# PP2A2, Serine/threonine-protein phosphatase PP2A-2 catalytic subunit, Oryza sativa

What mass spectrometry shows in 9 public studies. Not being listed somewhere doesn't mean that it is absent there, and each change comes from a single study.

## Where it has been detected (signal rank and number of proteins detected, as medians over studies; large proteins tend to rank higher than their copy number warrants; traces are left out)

shoot (Oryza sativa with Rhizoctonia solani); rank 1000 of 4300 (1 study)
shoot; rank 1100 of 4300 (1 study)
seedling; rank 1100 of 4200 (1 study)
leaf (Oryza sativa with Magnaporthe oryzae); rank 950 of 2300 (1 study)
anther; rank 890 of 1700 (1 study)
leaf; rank 1700 of 6200 (5 studies, 800 to 2600)
seed; rank 1800 of 6000 (1 study)

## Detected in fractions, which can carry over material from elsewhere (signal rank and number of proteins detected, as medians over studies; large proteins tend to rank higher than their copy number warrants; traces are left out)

leaf sheath, plasma membrane; rank 540 of 1900 (1 study)
shoot, extracellular vesicles; rank 1000 of 3900 (1 study)